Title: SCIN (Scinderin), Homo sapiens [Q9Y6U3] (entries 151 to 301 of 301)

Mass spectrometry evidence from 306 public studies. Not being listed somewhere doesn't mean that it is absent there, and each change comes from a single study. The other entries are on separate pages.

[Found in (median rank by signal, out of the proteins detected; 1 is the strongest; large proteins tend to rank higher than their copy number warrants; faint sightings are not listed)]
substantia nigra; no. 2800 of 5000 (2 studies, 2800 to 2900)
iPSC-derived cardioids; no. 2700 of 4600 (1 study)
gastric cancer cell lines; no. 3500 of 7500 (1 study)
glioblastoma; no. 3700 of 8300 (2 studies, 1500 to 5900)
KM12L4a cells; no. 3100 of 5600 (1 study)
cerebral cortex; no. 3200 of 6100 (2 studies, 2700 to 3700)
MDA-MB-231 cells; no. 3000 of 5300 (4 studies, 1900 to 4400)
mature monocyte-derived dendritic cells (Homo sapiens with human herpesvirus 1); no. 2500 of 3800 (1 study)
embryoid bodies; no. 3900 of 9000 (1 study)
pancreatic islets; no. 3500 of 6900 (1 study)
embryonic stem cells; no. 4000 of 9000 (1 study)
Flp-In 293 cells; no. 3700 of 7700 (1 study)
high-grade glioma; no. 2800 of 4600 (1 study)
breast; no. 3400 of 6600 (2 studies, 2300 to 4500)
colon organoids; no. 3100 of 5400 (2 studies, 2000 to 4300)
dermal fibroblasts; no. 3300 of 5900 (3 studies, 650 to 3900)
skin; no. 2900 of 4500 (2 studies, 2200 to 3600)
KM12SM cells; no. 3600 of 6700 (1 study)
ovarian tumor; no. 3800 of 7700 (2 studies, 3700 to 4000)
Ewing sarcoma xenograft tumors (Homo sapiens with Mus musculus); no. 3300 of 5600 (1 study)
MIA PaCa-2 cells; no. 4100 of 8600 (1 study)
CA1 region of hippocampus; no. 3300 of 5300 (1 study)
PC-3 cells; no. 3800 of 7200 (2 studies, 3100 to 4500)
perirhinal cortex; no. 3200 of 4900 (1 study)
SUM159PT cells; no. 3400 of 5500 (1 study)
prostate cancer cells; no. 4100 of 8400 (2 studies, 3700 to 4500)
thoracic aorta; no. 3700 of 6800 (1 study)
OVCAR-8 cells; no. 3700 of 6600 (1 study)
K562 cells; no. 3900 of 7100 (2 studies, 3700 to 4100)
liver metastasis; no. 3900 of 7000 (1 study)
placenta barrier model; no. 4000 of 7000 (1 study)
MCF7 and T47D cells; no. 4100 of 7400 (1 study)
pleura; no. 3600 of 5500 (1 study)
1321N1 cells; no. 5000 of 11000 (1 study)
skull; no. 3500 of 5100 (1 study)
SK-MEL-2 cells; no. 4400 of 8000 (1 study)
adrenal gland; no. 4300 of 6300 (1 study)
MDA-MB-468 cells; no. 5700 of 11000 (1 study)
1BR3-hTERT cells; no. 4700 of 7400 (1 study)
Flp-In T-REx 293 cells; no. 5200 of 8300 (1 study)
BT-549 cells; no. 4800 of 7000 (1 study)
SU.86.86 cells; no. 5200 of 7900 (1 study)
HepG2 cells; no. 5400 of 8200 (1 study)

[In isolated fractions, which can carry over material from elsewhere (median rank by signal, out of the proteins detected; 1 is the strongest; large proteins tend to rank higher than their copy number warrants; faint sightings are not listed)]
fibroblasts, cytosol; no. 210 of 6100 (1 study)
fibroblasts, cytosol (Homo sapiens with Murine respirovirus); no. 230 of 5900 (1 study)
gastric mucus, mucus; no. 110 of 970 (1 study)
urine, extracellular vesicles; no. 320 of 1500 (3 studies, 270 to 360)
kidney tubulointerstitium, cellular fraction; no. 480 of 2000 (1 study)
blood plasma, depleted of abundant proteins; no. 470 of 1800 (2 studies, 350 to 590)
amniotic fluid, extracellular vesicles; no. 700 of 3400 (1 study)
HEK293 cells, chromatin; no. 1100 of 4500 (1 study)
nasal epithelial cells, mucus; no. 1100 of 4000 (1 study)
HEK293 cells, cytosol; no. 1000 of 3500 (1 study)
fibroblasts, organelles (Homo sapiens with Murine respirovirus); no. 1500 of 6700 (1 study)
fibroblasts, organelles; no. 1700 of 6700 (1 study)

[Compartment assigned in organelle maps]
cytosol; Flp-In 293 cells
nucleus (UniProt gives cytoplasm and cytoskeleton); NCI-H1568 cells
actin cytoskeleton, cytosol; HEK293 cells

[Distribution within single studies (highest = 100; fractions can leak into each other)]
SK-BR-3 cells 100, HCC70 cells 71, LCC2 cells 31, HCC1187 cells 25, down to BT-549 cells 14
CAL-51 cells 100, T47D cells 92, HCC1143 cells 21, MDA-MB-157 cells 20, down to SUM149PT cells 13
foreskin fibroblasts 100, induced pluripotent stem cells 9, embryoid bodies 6
foreskin fibroblasts 100, embryoid bodies 17, embryonic stem cells 16
foreskin fibroblasts 100, embryoid bodies 21, embryonic stem cells 12
Caki-1 cells 100, ACHN cells 31
MDA-MB-415 cells 100, HCC1937 cells 11, T47D cells 10, BT-20 cells 3
TT cells 100, SU.86.86 cells 4, KYSE-270 cells 1
MCF7 cells 100, SK-MEL-2 cells 40, K562 cells 10
terminal ileum 100, proximal colon 3

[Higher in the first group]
dBET6-resistant vs parental [human A1847 ovarian cancer cells]: quantified only in dBET6-resistant (n=4)
term vs second trimester gestation [extracellular vesicles isolated from human amniotic fluid]: 4x (n=6)
EBV infection (14 days) vs uninfected [primary B cells isolated from human peripheral blood and cultured]: 2.4x (n=3)
EBV infection (28 days) vs uninfected [primary B cells isolated from human peripheral blood and cultured]: 3.3x (n=3)
differentiated cells vs stem cells [differentiated epithelial cells of human colon organoids grown in vitro vs stem cells of human colon organoids grown in vitro]: 6.5x (n=3)
goblet cells vs stem cells [goblet cells of human colon organoids grown in vitro vs stem cells of human colon organoids grown in vitro]: 2.4x (n=3)
IKKα knockout vs wild type [human colorectal cancer patient-derived organoid cells]: 2.4x (n=3)
embryoid body differentiation vs undifferentiated stem cells [embryoid bodies differentiated from human HS980 embryonic stem cells vs human HS980 embryonic stem cells]: 1.7x (n=3)
active eosinophilic esophagitis vs controls without active disease [esophageal biopsies from people]: 2.7x (n=15)
eosinophilic esophagitis vs healthy control [esophageal epithelial biopsies from adults]: 1.8x (n=10)
Alzheimer's disease (Braak 4-6) vs non-demented controls (Braak 0-3) [frontal cortex tissue homogenates from human donors]: 1.8x (n=30)
cerebral amyloid angiopathy vs non-demented controls (Braak 0-3) [frontal cortex tissue homogenates from human donors]: 2.2x (n=5)
gefitinib-resistant HCC827/GR vs parental HCC827 [human HCC827 lung adenocarcinoma cells]: 2.4x (n=3)
HA-tagged Orf9b expression vs mock, in wild-type cells [human HEK293 cells grown on galactose medium]: quantified only in WT Orf9b (n=4)
COX6B1 knockout vs wild type [human HEK293 cells]: 2x (n=3)
AOX expression in COX6B1 knockout vs COX6B1 knockout [human HEK293 cells]: 1.7x (n=3)
SDHA knockout vs control [human HEK293 cells]: 2.7x (n=3)
day 7 vs day 0 of differentiation [human imBMEP-A immortalized bone marrow erythroid progenitor cells]: 2x (n=8)
replicative senescence vs proliferative [human IMR90 lung fibroblasts]: quantified only in Senescent (n=4)
replicative senescence vs proliferative, both treated with 8 uM Bortezomib for 4 h [human IMR90 lung fibroblasts]: quantified only in Senescent + Bortezomib (n=4)
iPSC 201B7 vs parental dermal fibroblasts [human induced pluripotent stem cells 201B7 vs human dermal fibroblasts HDF1388 in culture]: 5.8x (n=3)
basal-out suspension culture vs Matrigel culture, both in differentiation medium for 6 days [human jejunal enteroids derived from adult stem cells]: 8.2x (n=4)
apical-out suspension culture vs Matrigel culture, both in differentiation medium for 6 days [human jejunal enteroids derived from adult stem cells]: 26x (n=4)
imatinib vs untreated in K562 [human K562 chronic myeloid leukemia cells and their imatinib-resistant derivative ImR]: 1.8x (n=4)
chromophobe renal cell carcinoma tumour vs adjacent healthy kidney tissue [adjacent non-tumour kidney tissue from patients with chromophobe renal cell carcinoma]: 10x (n=10)
tamoxifen-resistant (TAMR) vs parental, both serum-starved and unstimulated [human MCF7 breast cancer cells]: 2.7x (n=3)
tamoxifen-resistant (TAMR) cells with 4-hydroxytamoxifen vs parental cells in normal medium [human MCF7 breast cancer cells]: 3.5x (n=3)
palbociclib (7 days) vs DMSO, serum-free medium for the last 24 h [human MDA-MB-231 breast cancer cells]: 1.5x (n=3)
extracellular ORF8 (48 h) vs mock [human monocyte-derived M1 macrophages (M-CSF differentiated, then LPS and IFN-γ for 2 days)]: 1.5x (n=3)
CAF-induced MDSC vs immature dendritic cells [monocyte-derived myeloid cells from healthy human blood donors]: 4.7x (n=3)
radioresistant OE33R vs parental radiosensitive OE33P [human OE33 oesophageal adenocarcinoma cells]: 3.8x (n=4)
RMC-7977 (168 h) vs DMSO [human PANC-1 pancreatic cancer cells]: 8.5x (n=3)
PC3 prostate cancer cells vs benign RWPE-1 cells, both in MEM [human PC3 prostate cancer cells vs human RWPE-1 benign prostate epithelial cells]: 1.8x (n=3)
signet ring carcinoma cells vs non-cancerous epithelial cells [laser-microdissected cells from formalin-fixed prostate tissue of a patient with signet ring cell carcinoma]: 2x (n=3)
castration-resistant VCaP-CR vs hormone-naive VCaP tumours [orthotopic tumours from human VCaP prostate cancer cells grown in the prostate of male nude mice]: 2.5x (n=3)
12 h after enzymatic dissociation vs undissociated monolayer [human induced pluripotent stem cell-derived retinal pigment epithelium monolayers]: 1.5x (n=3)
CDS2 knockout vs control sgRNA [human SK-MEL-2 melanoma cells]: 1.8x (n=4)
late-onset Alzheimer's disease vs age-matched cognitively unimpaired older controls [post-mortem middle temporal lobe grey matter from human donors]: 2x (n=31)
40 nM bis-HTE-dd-cGAMP for 18 h vs untreated [human THP-1 monocytic cells]: 2.5x (n=4)

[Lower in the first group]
PTGES3 CRISPRi knockdown vs control sgRNA [human 22Rv1 prostate cancer cells expressing CRISPRi]: 2.2x (n=3)
inflammatory cytokines (TNF-alpha, IL-6, sIL-6R) vs untreated [culture medium of human articular cartilage explants]: 7.4x (n=3, technical repeats)
ancestral SARS-CoV-2 (7 days) vs UV-inactivated ancestral virus [human Calu-3 lung adenocarcinoma cells]: 1.3x (n=3)
ancestral SARS-CoV-2 (7 days) vs not infected [human Calu-3 lung adenocarcinoma cells]: 1.3x (n=3)
alpha variant SARS-CoV-2 (7 days) vs not infected [human Calu-3 lung adenocarcinoma cells]: 1.5x (n=3)
colon tumour vs non-tumour mucosa [extracellular vesicles isolated from the interstitium of human colon tissue]: 2.8x (n=10)
primary colorectal carcinoma vs normal adjacent mucosa [colon tissue of patients with metastatic colorectal cancer]: 3.8x (n=4)
colorectal cancer tumor vs adjacent normal tissue [colon tissue from colorectal cancer patients]: 3x (n=45)
doxycycline-induced anti-PRSS35 shRNA vs anti-PRSS35 shRNA without doxycycline (DMSO) [extracellular matrix purified from cultured human dermal fibroblasts with inducible shRNA, treated with sorbitol]: 2x (n=3)
embryoid bodies vs iPSCs [embryoid bodies differentiated from human hi12 iPSCs vs human hi12 induced pluripotent stem cells]: 1.3x (n=3)
STIL vs FOXJ1-negative epithelium [laser-microdissected epithelial cells from human fallopian tube lesions and high-grade serous carcinoma]: 1.6x (n=8)
invasive carcinoma vs FOXJ1-negative epithelium [laser-microdissected epithelial cells from human fallopian tube lesions and high-grade serous carcinoma]: 1.8x (n=6)
KRAS G12D vs wild-type KRAS expression [human HEK293 Flp-In T-REx cells with tetracycline-induced KRAS-APEX2 fusion]: 1.9x (n=3)
E326K GCase overexpression vs empty vector [human Flp-In T-REx HEK293 cells inducibly expressing V5-FLAG-tagged GCase or empty vector]: 2.6x (n=2)
L444P GCase overexpression vs empty vector [human Flp-In T-REx HEK293 cells inducibly expressing V5-FLAG-tagged GCase or empty vector]: 3.5x (n=2)
HA-tagged Orf9b expression vs mock, in TOM70 knockdown cells [human HEK293 cells grown on galactose medium]: 1.7x (n=4)
chronic heat stress 39 °C for 1 day vs 37 °C, wild type [human HEK293T cells]: 5.7x (n=3)
chronic heat stress 39 °C for 1 day vs 37 °C, Hsp90α knockout [human HEK293T cells]: 1.9x (n=3)
HCMV infection (48 h) vs mock, in ZAP knockout cells [human HFF-1 foreskin fibroblasts]: 1.6x (n=4)
HCMV infection (72 h) vs mock, in ZAP knockout cells [human HFF-1 foreskin fibroblasts]: 2x (n=4)
ulcer edge vs paired non-involved tissue [ileal biopsies from patients with Crohn's disease]: 2.2x (n=8)
lesional vs non-lesional skin of psoriasis patients [laser-microdissected inner epidermis (excluding stratum corneum) of human skin biopsies]: 3.8x (n=8)
lesional psoriasis skin vs healthy control skin [laser-microdissected inner epidermis (excluding stratum corneum) of human skin biopsies]: 5.9x (n=8)
IFNγ plus LPS (48 h) vs untreated [macrophages differentiated from human induced pluripotent stem cells]: 2.3x (n=3)
LNCaP prostate cancer cells vs benign RWPE-1 cells, both in MEM [human LNCaP prostate cancer cells vs human RWPE-1 benign prostate epithelial cells]: 1.8x (n=3)
squamous cell carcinoma vs adenocarcinoma [early-stage non-small cell lung cancer tumours]: 1.7x (n=32)
large cell carcinoma vs adenocarcinoma [early-stage non-small cell lung cancer tumours]: 1.6x (n=22)
long-term estrogen-deprived (LTED) vs parental, both serum-starved and unstimulated [human MCF7 breast cancer cells]: 2.7x (n=3)
long-term estrogen-deprived (LTED) cells in their own estrogen-free medium vs parental cells in normal medium [human MCF7 breast cancer cells]: 2.9x (n=3)
long-term estrogen deprivation vs parental regular medium [human MCF7 breast cancer cells]: 4.2x (n=3)
M1 polarization (LPS + IFN-gamma) vs M2 polarization (IL-4 + IL-13) [in vitro polarized macrophages derived from blood monocytes of healthy donors]: 3.6x (n=3)

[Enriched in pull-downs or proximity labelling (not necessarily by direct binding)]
N-terminally FLAG-HA-tagged FAM98A pull-down vs parental cells without construct [anti-FLAG pull-downs from human HEK Flp-In T-REx 293 cells]: 2.2x (n=3)
GFP-METTL9 pull-down vs GFP alone [GFP-Trap pull-downs from human HEK-293 T-REx Flp-In cells]: quantified only in GFP-METTL9 (n=3)
APEX2-ULK1 vs APEX2 alone, both with FIP200 siRNA [APEX2 proximity-labelling streptavidin pull-downs from human HEK293 Flp-In T-REx cells]: 2.3x (n=3)
StcE E447D pull-down vs unenriched lysate [StcE E447D mucin pull-downs from human SK-BR-3 breast cancer cell lysate vs human SK-BR-3 breast cancer cell lysate]: 150x (n=3)
APEX2-ULK1-K46I vs APEX2 alone, both tethered to mitochondria [APEX2 proximity-labelling streptavidin pull-downs from human U2OS Flp-In T-REx cells expressing mitochondria-anchored FRB-FIS1]: 3.2x (n=3)

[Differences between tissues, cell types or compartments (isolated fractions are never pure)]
primary adipocytes vs stromal vascular fraction [Homo sapiens]: 2.7x higher (n=7)
fibroblastic foci vs IPF alveoli [laser-capture microdissected formalin-fixed lung tissue from humans]: 5.6x higher (n=12)
fibroblasts vs iPSCs [Homo sapiens]: 12x higher (n=3)
foreskin fibroblasts vs H9 embryonic stem cells [Homo sapiens]: 6.2x higher (n=3)
foreskin fibroblasts vs HS980 embryonic stem cells [Homo sapiens]: 8x higher (n=3)
tumor cell regions vs cancer-associated fibroblast regions [Homo sapiens]: quantified only in Tumor cells (n=3)
whole adipose tissue vs stromal vascular fraction [Homo sapiens]: 2.2x higher (n=7)

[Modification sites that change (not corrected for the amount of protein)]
S395 phosphorylation (Q9Y6U3): 10% serum (10 min) vs untreated [human ML-1 cells]: 63x higher (n=4)